# Rab proteins geranylgeranyltransferase component A (MRS6), Saccharomyces cerevisiae

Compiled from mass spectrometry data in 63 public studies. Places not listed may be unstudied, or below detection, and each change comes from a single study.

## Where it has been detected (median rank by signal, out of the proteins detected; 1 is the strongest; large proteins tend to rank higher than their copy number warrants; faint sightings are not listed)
- cultured cells; no. 1400 of 3500 (55 studies, middle half 1100 to 1600)

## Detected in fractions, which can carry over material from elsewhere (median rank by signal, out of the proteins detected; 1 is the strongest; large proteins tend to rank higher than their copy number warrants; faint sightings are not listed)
- cultured cells, nucleus; no. 860 of 3300 (1 study)

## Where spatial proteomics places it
- cytosol; yeast cells

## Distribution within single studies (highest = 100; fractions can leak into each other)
- fractions of cultured cells: whole 100, ER membranes, Rtn1 immunoisolation 77, carbonate-washed membranes 72, crude membranes 44
- fractions of cultured cells: cytosol 100, 3,000 g pellet 30, 6,000 g pellet 26, 1,000 g pellet 24, down to 24,000 g pellet 17

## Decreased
- tunicamycin (4 h) vs untreated — wild-type Saccharomyces cerevisiae cells grown in SCD medium — 2.6-fold (n=4)
- tunicamycin (4 h) vs untreated, in rpn4 deletion cells — wild-type Saccharomyces cerevisiae cells grown in SCD medium — 1.6-fold (n=4)
- nitrogen limitation (C/N 30) vs carbon limitation — Saccharomyces cerevisiae chemostat cultures at dilution rate 0.2 per hour — 1.3-fold (n=2)
- nitrogen limitation (C/N 50) vs carbon limitation — Saccharomyces cerevisiae chemostat cultures at dilution rate 0.2 per hour — 1.5-fold (n=2)
- 2 ug/ml tunicamycin (3 h) vs untreated — whole-cell homogenate of Saccharomyces cerevisiae (strain SSY122) cells grown in SCD medium — 2.3-fold (n=3)
- prior heat shock vs no heat shock, 1 h glucose starvation — haploid Saccharomyces cerevisiae cells grown in SCD medium — 1.6-fold (n=4)

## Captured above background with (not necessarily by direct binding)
- microcystin-LR beads (exponentially growing cells) vs empty beads — pull-downs from Saccharomyces cerevisiae cell lysates — 2.1-fold (n=3)

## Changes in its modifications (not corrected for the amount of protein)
- S16 phosphorylation (P32864): rapamycin for 1 h vs untreated, in npr1 deletion cells — Saccharomyces cerevisiae cells grown in synthetic dextrose complete medium — 2-fold lower (n=3)
- S16 phosphorylation (P32864): nitrogen starvation vs exponential growth, wild type — Saccharomyces cerevisiae wild-type cells grown in synthetic dextrose complete medium — 1.6-fold higher (n=6)
- S25 phosphorylation (P32864): nitrogen starvation vs exponential growth, wild type — Saccharomyces cerevisiae wild-type cells grown in synthetic dextrose complete medium — 1.8-fold lower (n=6)
- S3 phosphorylation (P32864): rapamycin for 1 h vs untreated, in npr1 deletion cells — Saccharomyces cerevisiae cells grown in synthetic dextrose complete medium — 2.6-fold higher (n=3)
- S3 phosphorylation (P32864): nitrogen starvation vs exponential growth, wild type — Saccharomyces cerevisiae wild-type cells grown in synthetic dextrose complete medium — 2.6-fold higher (n=6)
- S3 phosphorylation (P32864): starvation vs exponential growth — Saccharomyces cerevisiae BY4741 cells — quantified only in Exponential (n=2)
- S335 phosphorylation (P32864): rapamycin for 1 h vs untreated, in npr1 deletion cells — Saccharomyces cerevisiae cells grown in synthetic dextrose complete medium — 4.3-fold lower (n=3)
- S335 phosphorylation (P32864): nitrogen starvation vs exponential growth, wild type — Saccharomyces cerevisiae wild-type cells grown in synthetic dextrose complete medium — 8.3-fold lower (n=6)
- S464 phosphorylation (P32864): rapamycin for 1 h vs untreated, in npr1 deletion cells — Saccharomyces cerevisiae cells grown in synthetic dextrose complete medium — 15-fold lower (n=3)
- S464 phosphorylation (P32864): nitrogen starvation vs exponential growth, wild type — Saccharomyces cerevisiae wild-type cells grown in synthetic dextrose complete medium — 11-fold lower (n=6)
- S470 phosphorylation (P32864): PKA inhibitor vs untreated, in exponential growth — Saccharomyces cerevisiae cells grown in SD medium — 2.7-fold lower (n=3)
- S470 phosphorylation (P32864): 8 days of starvation vs exponential growth, both untreated — Saccharomyces cerevisiae cells grown in SD medium — 58-fold lower (n=3)
- S470 phosphorylation (P32864): heat shock vs exponential growth, both untreated — Saccharomyces cerevisiae cells grown in SD medium — 6.2-fold lower (n=3)
- S470 phosphorylation (P32864): starvation vs exponential growth — Saccharomyces cerevisiae BY4741 cells — quantified only in Exponential (n=2)
- S9 phosphorylation (P32864): rapamycin for 1 h vs untreated, in npr1 deletion cells — Saccharomyces cerevisiae cells grown in synthetic dextrose complete medium — 3.6-fold lower (n=3)
- S9 phosphorylation (P32864): starvation vs exponential growth — Saccharomyces cerevisiae BY4741 cells — 9.6-fold lower (n=2)